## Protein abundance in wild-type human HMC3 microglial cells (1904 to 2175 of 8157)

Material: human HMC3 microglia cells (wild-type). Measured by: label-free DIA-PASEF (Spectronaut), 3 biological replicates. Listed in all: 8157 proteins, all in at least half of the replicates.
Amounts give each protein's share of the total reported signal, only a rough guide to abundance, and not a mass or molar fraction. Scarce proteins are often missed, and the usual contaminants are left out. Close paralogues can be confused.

1904. RPP30 – Ribonuclease P protein subunit p30 [P78346]: 110 ppm
1905. TPMT – Thiopurine S-methyltransferase [P51580]: 110 ppm
1906. WASHC5 – WASH complex subunit 5 [Q12768]: 110 ppm
1907. CEP85 – Centrosomal protein of 85 kDa [Q6P2H3]: 110 ppm
1908. VIRMA – Protein virilizer homolog [Q69YN4]: 110 ppm
1909. SUZ12 – Polycomb protein SUZ12 [Q15022]: 110 ppm
1910. LAMP2 – Lysosome-associated membrane glycoprotein 2 [P13473]: 110 ppm
1911. RPAP3 – RNA polymerase II-associated protein 3 [Q9H6T3]: 100 ppm
1912. AGFG1 – Arf-GAP domain and FG repeat-containing protein 1 [P52594]: 100 ppm
1913. NAE1 – NEDD8-activating enzyme E1 regulatory subunit [Q13564]: 100 ppm
1914. RABGGTA – Geranylgeranyl transferase type-2 subunit alpha [Q92696]: 100 ppm
1915. FAM120A – Constitutive coactivator of PPAR-gamma-like protein 1 [Q9NZB2]: 100 ppm
1916. RAD21 – Double-strand-break repair protein rad21 homolog [O60216]: 100 ppm
1917. ASPSCR1 – Tether containing UBX domain for GLUT4 [Q9BZE9]: 100 ppm
1918. RAB5B – Ras-related protein Rab-5B [P61020]: 100 ppm
1919. DPYSL4 – Dihydropyrimidinase-related protein 4 [O14531]: 100 ppm
1920. GNL1 – Guanine nucleotide-binding protein-like 1 [P36915]: 100 ppm
1921. TBL1XR1 – F-box-like/WD repeat-containing protein TBL1XR1 [Q9BZK7]: 100 ppm
1922. GMFB – Glia maturation factor beta [P60983]: 100 ppm
1923. STXBP2 – Syntaxin-binding protein 2 [Q15833]: 100 ppm
1924. EMC1 – ER membrane protein complex subunit 1 [Q8N766]: 100 ppm
1925. GNA11 – Guanine nucleotide-binding protein subunit alpha-11 [P29992]: 100 ppm
1926. YTHDF3 – YTH domain-containing family protein 3 [Q7Z739]: 100 ppm
1927. UQCRFS1 – Cytochrome b-c1 complex subunit Rieske, mitochondrial [P47985]: 100 ppm
1928. BTAF1 – TATA-binding protein-associated factor 172 [O14981]: 100 ppm
1929. MRPL24 – Large ribosomal subunit protein uL24m [Q96A35]: 100 ppm
1930. AK6 – Adenylate kinase isoenzyme 6 [Q9Y3D8]: 100 ppm
1931. HZGJ – Dynein axonemal assembly factor 10 [Q86YQ0]: 100 ppm
1932. IDI1 – Isopentenyl-diphosphate Delta-isomerase 1 [Q13907]: 100 ppm
1933. CASP3 – Caspase-3 [P42574]: 100 ppm
1934. KIFC1 – Kinesin-like protein KIFC1 [Q9BW19]: 100 ppm
1935. SRBD1 – S1 RNA-binding domain-containing protein 1 [Q8N5C6]: 100 ppm
1936. SRSF5 – Serine/arginine-rich splicing factor 5 [Q13243]: 100 ppm
1937. DYSF – Dysferlin [O75923]: 100 ppm
1938. UCK2 – Uridine-cytidine kinase 2 [Q9BZX2]: 100 ppm
1939. NDUFB6 – NADH dehydrogenase [ubiquinone] 1 beta subcomplex subunit 6 [O95139]: 100 ppm
1940. NCLN – BOS complex subunit NCLN [Q969V3]: 100 ppm
1941. DPP9 – Dipeptidyl peptidase 9 [Q86TI2]: 100 ppm
1942. ACOX1 – Acyl-coenzyme A oxidase [A0A024R8T3]: 100 ppm
1943. PEDS1-UBE2V1 – HCG2044781 [I3L0A0]: 100 ppm
1944. CISD2 – CDGSH iron-sulfur domain-containing protein 2 [Q8N5K1]: 100 ppm
1945. RAB3GAP1 – Rab3 GTPase-activating protein catalytic subunit [Q15042]: 100 ppm
1946. SEPHS1 – Selenide, water dikinase 1 [P49903]: 100 ppm
1947. NNT – NAD(P) transhydrogenase, mitochondrial [Q13423]: 100 ppm
1948. DYNC1LI2 – Cytoplasmic dynein 1 light intermediate chain 2 [O43237]: 100 ppm
1949. YLPM1 – YLP motif-containing protein 1 [P49750]: 100 ppm
1950. H3-3A – Histone H3.3 [P84243]: 100 ppm
1951. DNM2 – Dynamin-2 [P50570]: 100 ppm
1952. FAM50A – Protein FAM50A [Q14320]: 100 ppm
1953. CSK – Tyrosine-protein kinase CSK [P41240]: 100 ppm
1954. STX7 – Syntaxin-7 [O15400]: 100 ppm
1955. DDX52 – Probable ATP-dependent RNA helicase DDX52 [Q9Y2R4]: 100 ppm
1956. RMDN1 – Regulator of microtubule dynamics protein 1 [Q96DB5]: 100 ppm
1957. FRG1 – Protein FRG1 [Q14331]: 100 ppm
1958. STK24 – Serine/threonine-protein kinase 24 [Q9Y6E0]: 100 ppm
1959. AHCYL1 – S-adenosylhomocysteine hydrolase-like protein 1 [O43865]: 100 ppm
1960. NT5DC1 – 5'-nucleotidase domain-containing protein 1 [Q5TFE4]: 100 ppm
1961. PML – Protein PML [P29590]: 100 ppm
1962. ZCCHC8 – Zinc finger CCHC domain-containing protein 8 [Q6NZY4]: 100 ppm
1963. USP13 – Ubiquitin carboxyl-terminal hydrolase 13 [Q92995]: 100 ppm
1964. HGH1 – Protein HGH1 homolog [Q9BTY7]: 100 ppm
1965. SOD2 – Superoxide dismutase [Mn], mitochondrial [P04179]: 100 ppm
1966. NDUFS8 – NADH dehydrogenase [ubiquinone] iron-sulfur protein 8, mitochondrial [O00217]: 100 ppm
1967. GTF2F1 – General transcription factor IIF subunit 1 [P35269]: 100 ppm
1968. GATAD2B – Transcriptional repressor p66-beta [Q8WXI9]: 100 ppm
1969. PLXNB2 – Plexin-B2 [O15031]: 100 ppm
1970. UBXN7 – UBX domain-containing protein 7 [O94888]: 100 ppm
1971. DNAAF5 – Dynein axonemal assembly factor 5 [Q86Y56]: 100 ppm
1972. PDK1 – [Pyruvate dehydrogenase (acetyl-transferring)] kinase isozyme 1, mitochondrial [Q15118]: 100 ppm
1973. POLG – DNA polymerase subunit gamma-1 [P54098]: 100 ppm
1974. MRPL40 – Large ribosomal subunit protein mL40 [Q9NQ50]: 100 ppm
1975. EIF2B2 – Translation initiation factor eIF2B subunit beta [P49770]: 100 ppm
1976. KHDRBS1 – KH domain-containing, RNA-binding, signal transduction-associated protein 1 [Q07666]: 100 ppm
1977. NAA10 – N-alpha-acetyltransferase 10 [P41227]: 100 ppm
1978. CDK5 – Cyclin-dependent kinase 5 [Q00535]: 100 ppm
1979. PIGK – GPI-anchor transamidase [Q92643]: 100 ppm
1980. ANKFY1 – Rabankyrin-5 [Q9P2R3]: 100 ppm
1981. ELP1 – Elongator complex protein 1 [O95163]: 100 ppm
1982. PITRM1 – Presequence protease, mitochondrial [Q5JRX3]: 100 ppm
1983. BET1 – BET1 homolog [O15155]: 100 ppm
1984. TRIO – Triple functional domain protein [O75962]: 100 ppm
1985. AARSD1 – Alanyl-tRNA editing protein Aarsd1 [Q9BTE6]: 100 ppm
1986. OVCA2 – Esterase OVCA2 [Q8WZ82]: 100 ppm
1987. UBE4A – Ubiquitin conjugation factor E4 A [Q14139]: 100 ppm
1988. DHX38 – Pre-mRNA-splicing factor ATP-dependent RNA helicase PRP16 [Q92620]: 99 ppm
1989. PBDC1 – Protein PBDC1 [Q9BVG4]: 99 ppm
1990. TINAGL1 – Tubulointerstitial nephritis antigen-like [Q9GZM7]: 99 ppm
1991. HPCAL1 – Hippocalcin-like protein 1 [P37235]: 99 ppm
1992. CDV3 – Protein CDV3 homolog [Q9UKY7]: 99 ppm
1993. RBM26 – RNA-binding protein 26 [Q5T8P6]: 99 ppm
1994. LRRC40 – Leucine-rich repeat-containing protein 40 [Q9H9A6]: 99 ppm
1995. GPX1 – Glutathione peroxidase 1 [P07203]: 99 ppm
1996. UBE2S – Ubiquitin-conjugating enzyme E2 S [Q16763]: 99 ppm
1997. MRPL11 – Large ribosomal subunit protein uL11m [Q9Y3B7]: 99 ppm
1998. NUCB1 – Nucleobindin-1 [Q02818]: 99 ppm
1999. SLX9 – Ribosome biogenesis protein SLX9 homolog [Q9NSI2]: 99 ppm
2000. UBE3B – Ubiquitin-protein ligase E3B [Q7Z3V4]: 99 ppm
2001. MDN1 – Midasin [Q9NU22]: 99 ppm
2002. PTPN11 – Tyrosine-protein phosphatase non-receptor type 11 [Q06124]: 99 ppm
2003. FLOT1 – Flotillin-1 [O75955]: 99 ppm
2004. REXO2 – Oligoribonuclease, mitochondrial [Q9Y3B8]: 99 ppm
2005. GTPBP1 – GTP-binding protein 1 [O00178]: 99 ppm
2006. SUGP2 – SURP and G-patch domain-containing protein 2 [Q8IX01]: 99 ppm
2007. PDS5B – Sister chromatid cohesion protein PDS5 homolog B [Q9NTI5]: 99 ppm
2008. AAK1 – AP2 associated kinase 1 [A0A096LP25]: 99 ppm
2009. STAM – Signal transducing adapter molecule 1 [Q92783]: 99 ppm
2010. SAFB – Scaffold attachment factor B1 [Q15424]: 99 ppm
2011. NOC2L – Nucleolar complex protein 2 homolog [Q9Y3T9]: 98 ppm
2012. SPAG7 – Sperm-associated antigen 7 [O75391]: 98 ppm
2013. VAV2 – Guanine nucleotide exchange factor VAV2 [P52735]: 98 ppm
2014. PDCD6 – Programmed cell death protein 6 [O75340]: 98 ppm
2015. MPRIP – Myosin phosphatase Rho interacting protein [A0A494BZV2]: 98 ppm
2016. NOLC1 – Nucleolar and coiled-body phosphoprotein 1 [Q14978]: 98 ppm
2017. RAB3B – Ras-related protein Rab-3B [P20337]: 98 ppm
2018. PURA – Transcriptional activator protein Pur-alpha [Q00577]: 98 ppm
2019. CTNNB1 – Catenin beta-1 [P35222]: 98 ppm
2020. TBRG4 – FAST kinase domain-containing protein 4 [Q969Z0]: 98 ppm
2021. CUL5 – Cullin-5 [Q93034]: 97 ppm
2022. CWF19L1 – CWF19-like protein 1 [Q69YN2]: 97 ppm
2023. FKBP11 – Peptidyl-prolyl cis-trans isomerase FKBP11 [Q9NYL4]: 97 ppm
2024. COPS7B – COP9 signalosome complex subunit 7b [Q9H9Q2]: 97 ppm
2025. PCYT2 – Ethanolamine-phosphate cytidylyltransferase [Q99447]: 97 ppm
2026. GADD45GIP1 – Large ribosomal subunit protein mL64 [Q8TAE8]: 97 ppm
2027. MPHOSPH10 – U3 small nucleolar ribonucleoprotein protein MPP10 [O00566]: 97 ppm
2028. SMPD4 – Sphingomyelin phosphodiesterase 4 [Q9NXE4]: 97 ppm
2029. OCIAD1 – OCIA domain-containing protein 1 [Q9NX40]: 97 ppm
2030. ERLIN2 – Erlin-2 [O94905]: 97 ppm
2031. PEPD – Xaa-Pro dipeptidase [P12955]: 97 ppm
2032. EEA1 – Early endosome antigen 1 [Q15075]: 97 ppm
2033. ABRACL – Costars family protein ABRACL [Q9P1F3]: 97 ppm
2034. TMED2 – Transmembrane emp24 domain-containing protein 2 [Q15363]: 97 ppm
2035. DNAJC13 – DnaJ homolog subfamily C member 13 [O75165]: 97 ppm
2036. SKIC3 – Superkiller complex protein 3 [Q6PGP7]: 97 ppm
2037. TRIM9 – E3 ubiquitin-protein ligase TRIM9 [Q9C026]: 97 ppm
2038. PTMA – Prothymosin alpha [P06454]: 96 ppm
2039. HSPBP1 – Hsp70-binding protein 1 [Q9NZL4]: 96 ppm
2040. NELFA – Negative elongation factor A [Q9H3P2]: 96 ppm
2041. GLTP – Glycolipid transfer protein [Q9NZD2]: 96 ppm
2042. DIS3 – Exosome complex exonuclease RRP44 [Q9Y2L1]: 96 ppm
2043. MCCC2 – Methylcrotonoyl-CoA carboxylase beta chain, mitochondrial [Q9HCC0]: 96 ppm
2044. UBL4A – Ubiquitin-like protein 4A [P11441]: 96 ppm
2045. HMBS – Porphobilinogen deaminase [P08397]: 96 ppm
2046. SRPRA – Signal recognition particle receptor subunit alpha [P08240]: 96 ppm
2047. TXNL1 – Thioredoxin-like protein 1 [O43396]: 96 ppm
2048. VPS18 – Vacuolar protein sorting-associated protein 18 homolog [Q9P253]: 96 ppm
2049. MRPS18A – Large ribosomal subunit protein mL66 [Q9NVS2]: 96 ppm
2050. B2R6J3 – cDNA, FLJ92974, highly similar to Homo sapiens methylmalonic aciduria (cobalamin deficiency) type B(MMAB), mRNA: 96 ppm
2051. YARS2 – Tyrosine--tRNA ligase, mitochondrial [Q9Y2Z4]: 96 ppm
2052. ANKHD1 – Ankyrin repeat and KH domain-containing protein 1 [Q8IWZ3]: 95 ppm
2053. PPP6C – Serine/threonine-protein phosphatase 6 catalytic subunit [O00743]: 95 ppm
2054. SLTM – SAFB-like transcription modulator [Q9NWH9]: 95 ppm
2055. NUP160 – Nuclear pore complex protein Nup160 [Q12769]: 95 ppm
2056. LMF2 – Lipase maturation factor 2 [Q9BU23]: 95 ppm
2057. CTR9 – RNA polymerase-associated protein CTR9 homolog [Q6PD62]: 95 ppm
2058. MAPRE2 – Microtubule-associated protein RP/EB family member 2 [Q15555]: 95 ppm
2059. VPS4A – Vacuolar protein sorting-associated protein 4A [Q9UN37]: 95 ppm
2060. RPF2 – Ribosome production factor 2 homolog [Q9H7B2]: 95 ppm
2061. UBE3C – Ubiquitin-protein ligase E3C [Q15386]: 95 ppm
2062. EIF2B4 – Translation initiation factor eIF2B subunit delta [Q9UI10]: 95 ppm
2063. RELA – Transcription factor p65 [Q04206]: 95 ppm
2064. PITPNB – Phosphatidylinositol transfer protein beta isoform [P48739]: 95 ppm
2065. CIAO1 – Probable cytosolic iron-sulfur protein assembly protein CIAO1 [O76071]: 95 ppm
2066. RAB3GAP2 – Rab3 GTPase-activating protein non-catalytic subunit [Q9H2M9]: 95 ppm
2067. SYAP1 – Synapse-associated protein 1 [Q96A49]: 94 ppm
2068. A0A1U9X8I7 – Superkiller complex protein 2: 94 ppm
2069. NT5C2 – Cytosolic purine 5'-nucleotidase [P49902]: 94 ppm
2070. UTP20 – Small subunit processome component 20 homolog [O75691]: 94 ppm
2071. ROCK2 – Rho-associated protein kinase 2 [O75116]: 94 ppm
2072. SMCHD1 – Structural maintenance of chromosomes flexible hinge domain-containing protein 1 [A6NHR9]: 94 ppm
2073. EHD3 – EH domain-containing protein 3 [Q9NZN3]: 94 ppm
2074. DERA – Deoxyribose-phosphate aldolase [Q9Y315]: 94 ppm
2075. VPS28 – Vacuolar protein sorting-associated protein 28 homolog [Q9UK41]: 94 ppm
2076. UBE4B – Ubiquitin conjugation factor E4 B [O95155]: 94 ppm
2077. GTF2A1 – Transcription initiation factor IIA subunit 1 [P52655]: 94 ppm
2078. CAB39 – Calcium-binding protein 39 [Q9Y376]: 94 ppm
2079. POLR2I – DNA-directed RNA polymerase II subunit RPB9 [P36954]: 93 ppm
2080. BLVRA – Biliverdin reductase A [P53004]: 93 ppm
2081. METTL15 – 12S rRNA N(4)-cytidine methyltransferase METTL15 [A6NJ78]: 93 ppm
2082. UBAP2 – Ubiquitin-associated protein 2 [Q5T6F2]: 93 ppm
2083. TOR1AIP1 – Torsin-1A-interacting protein 1 [Q5JTV8]: 93 ppm
2084. CREBBP – CREB-binding protein [Q92793]: 93 ppm
2085. C7orf25 – UPF0415 protein C7orf25 [Q9BPX7]: 93 ppm
2086. RPA3 – Replication protein A 14 kDa subunit [P35244]: 93 ppm
2087. PUS1 – Pseudouridylate synthase 1 homolog [Q9Y606]: 93 ppm
2088. CCDC47 – PAT complex subunit CCDC47 [Q96A33]: 93 ppm
2089. SDF4 – 45 kDa calcium-binding protein [Q9BRK5]: 93 ppm
2090. ORC5 – Origin recognition complex subunit 5 [O43913]: 93 ppm
2091. ISYNA1 – Inositol-3-phosphate synthase 1 [Q9NPH2]: 93 ppm
2092. SH3KBP1 – SH3 domain-containing kinase-binding protein 1 [Q96B97]: 93 ppm
2093. CTTNBP2NL – CTTNBP2 N-terminal-like protein [Q9P2B4]: 93 ppm
2094. PPP1R18 – Phostensin [Q6NYC8]: 92 ppm
2095. ACADS – Short-chain specific acyl-CoA dehydrogenase, mitochondrial [P16219]: 92 ppm
2096. PAWR – PRKC apoptosis WT1 regulator protein [Q96IZ0]: 92 ppm
2097. FTO – Alpha-ketoglutarate-dependent dioxygenase FTO [Q9C0B1]: 92 ppm
2098. MRPS10 – Small ribosomal subunit protein uS10m [P82664]: 92 ppm
2099. MCU – Calcium uniporter protein, mitochondrial [Q8NE86]: 92 ppm
2100. DSG2 – Desmoglein-2 [Q14126]: 92 ppm
2101. DCAF13 – DDB1- and CUL4-associated factor 13 [Q9NV06]: 92 ppm
2102. PTDSS1 – Phosphatidylserine synthase 1 [P48651]: 92 ppm
2103. ELP3 – Elongator complex protein 3 [Q9H9T3]: 92 ppm
2104. CRNKL1 – Crooked neck-like protein 1 [Q9BZJ0]: 92 ppm
2105. LUZP1 – Leucine zipper protein 1 [Q86V48]: 92 ppm
2106. PWP2 – Periodic tryptophan protein 2 homolog [Q15269]: 91 ppm
2107. MRTO4 – mRNA turnover protein 4 homolog [Q9UKD2]: 91 ppm
2108. TFG – Trafficking from ER to golgi regulator [A0A6Q8PF40]: 91 ppm
2109. ACOX1 – Peroxisomal acyl-coenzyme A oxidase 1 [Q15067]: 91 ppm
2110. ARF5 – ADP-ribosylation factor 5 [P84085]: 91 ppm
2111. P3H2 – Prolyl 3-hydroxylase 2 [Q8IVL5]: 91 ppm
2112. KIF4A – Chromosome-associated kinesin KIF4A [O95239]: 91 ppm
2113. PC – Pyruvate carboxylase, mitochondrial [P11498]: 91 ppm
2114. ZC3H7B – Zinc finger CCCH domain-containing protein 7B [Q9UGR2]: 91 ppm
2115. MYO9B – Unconventional myosin-IXb [Q13459]: 91 ppm
2116. THOC7 – THO complex subunit 7 [Q6I9Y2]: 91 ppm
2117. CUL3 – Cullin-3 [Q13618]: 91 ppm
2118. GATAD2A – Transcriptional repressor p66-alpha [Q86YP4]: 91 ppm
2119. CDK5RAP3 – CDK5 regulatory subunit-associated protein 3 [Q96JB5]: 91 ppm
2120. POLR2J/POLR2J2/POLR2J3 – DNA-directed RNA polymerase II subunit RPB11-a [P52435]: 91 ppm
2121. NDRG1 – Protein NDRG1 [Q92597]: 91 ppm
2122. ACAA2 – 3-ketoacyl-CoA thiolase, mitochondrial [P42765]: 90 ppm
2123. ARHGEF2 – Rho guanine nucleotide exchange factor 2 [Q92974]: 90 ppm
2124. INTS3 – Integrator complex subunit 3 [Q68E01]: 90 ppm
2125. METAP2 – Methionine aminopeptidase 2 [P50579]: 90 ppm
2126. LSS – Lanosterol synthase [P48449]: 90 ppm
2127. CTCF – Transcriptional repressor CTCF [P49711]: 90 ppm
2128. IGBP1 – Immunoglobulin-binding protein 1 [P78318]: 90 ppm
2129. ARMT1 – Damage-control phosphatase ARMT1 [Q9H993]: 90 ppm
2130. EXOC8 – Exocyst complex component 8 [Q8IYI6]: 90 ppm
2131. ATM – Serine-protein kinase ATM [Q13315]: 90 ppm
2132. ATP6V0D1 – V-type proton ATPase subunit d 1 [P61421]: 90 ppm
2133. RRP8 – Ribosomal RNA-processing protein 8 [O43159]: 90 ppm
2134. PTGES2 – Prostaglandin E synthase 2 [Q9H7Z7]: 90 ppm
2135. DCTN5 – Dynactin subunit 5 [Q9BTE1]: 90 ppm
2136. ECI1 – Enoyl-CoA delta isomerase 1, mitochondrial [P42126]: 90 ppm
2137. CBFB – Core-binding factor subunit beta [Q13951]: 90 ppm
2138. CAPN5 – Calpain-5 [O15484]: 90 ppm
2139. MRPL41 – Large ribosomal subunit protein mL41 [Q8IXM3]: 90 ppm
2140. RHOC – Rho-related GTP-binding protein RhoC [P08134]: 90 ppm
2141. TMX2 – Thioredoxin-related transmembrane protein 2 [Q9Y320]: 89 ppm
2142. CDK6 – Cyclin-dependent kinase 6 [Q00534]: 89 ppm
2143. PDLIM3 – PDZ and LIM domain protein 3 [Q53GG5]: 89 ppm
2144. TIMM23 – Mitochondrial import inner membrane translocase subunit Tim23 [O14925]: 89 ppm
2145. RGL2 – Ral guanine nucleotide dissociation stimulator-like 2 [O15211]: 89 ppm
2146. PROCR – Endothelial protein C receptor [Q9UNN8]: 89 ppm
2147. TP53I3 – Quinone oxidoreductase PIG3 [Q53FA7]: 89 ppm
2148. NDUFS2 – NADH dehydrogenase [ubiquinone] iron-sulfur protein 2, mitochondrial [O75306]: 89 ppm
2149. NUP153 – Nuclear pore complex protein Nup153 [P49790]: 89 ppm
2150. ZNF622 – Cytoplasmic 60S subunit biogenesis factor ZNF622 [Q969S3]: 89 ppm
2151. CCS – Copper chaperone for superoxide dismutase [O14618]: 89 ppm
2152. ECHDC1 – Ethylmalonyl-CoA decarboxylase [Q9NTX5]: 89 ppm
2153. SFXN3 – Sideroflexin-3 [Q9BWM7]: 88 ppm
2154. NAA25 – N-alpha-acetyltransferase 25, NatB auxiliary subunit [Q14CX7]: 88 ppm
2155. SAP30BP – SAP30-binding protein [Q9UHR5]: 88 ppm
2156. DIDO1 – Death-inducer obliterator 1 [Q9BTC0]: 88 ppm
2157. OSBPL9 – Oxysterol-binding protein-related protein 9 [Q96SU4]: 88 ppm
2158. UQCC1 – Ubiquinol-cytochrome c reductase complex assembly factor 1 [Q9NVA1]: 88 ppm
2159. C11orf98 – Uncharacterized protein C11orf98 [E9PRG8]: 88 ppm
2160. LCMT1 – Leucine carboxyl methyltransferase 1 [Q9UIC8]: 88 ppm
2161. Q53G92 – Tubulin beta chain: 88 ppm
2162. ATP2B1 – Plasma membrane calcium-transporting ATPase 1 [P20020]: 88 ppm
2163. VAMP2 – Vesicle-associated membrane protein 2 [P63027]: 88 ppm
2164. GOT2 – Aspartate aminotransferase, mitochondrial [P00505]: 88 ppm
2165. GALNT2 – Polypeptide N-acetylgalactosaminyltransferase 2 [Q10471]: 88 ppm
2166. ASPH – Aspartyl/asparaginyl beta-hydroxylase [Q12797]: 88 ppm
2167. HMGCL – Hydroxymethylglutaryl-CoA lyase, mitochondrial [P35914]: 88 ppm
2168. SNX17 – Sorting nexin-17 [Q15036]: 87 ppm
2169. POLR2E – DNA-directed RNA polymerases I, II, and III subunit RPABC1 [P19388]: 87 ppm
2170. TM9SF3 – Transmembrane 9 superfamily member 3 [Q9HD45]: 87 ppm
2171. MRPS31 – Small ribosomal subunit protein mS31 [Q92665]: 87 ppm
2172. DHCR7 – 7-dehydrocholesterol reductase [Q9UBM7]: 87 ppm
2173. GAPVD1 – GTPase-activating protein and VPS9 domain-containing protein 1 [Q14C86]: 87 ppm
2174. NDUFV1 – NADH dehydrogenase [ubiquinone] flavoprotein 1, mitochondrial [P49821]: 87 ppm
2175. CDH2 – Cadherin-2 [P19022]: 87 ppm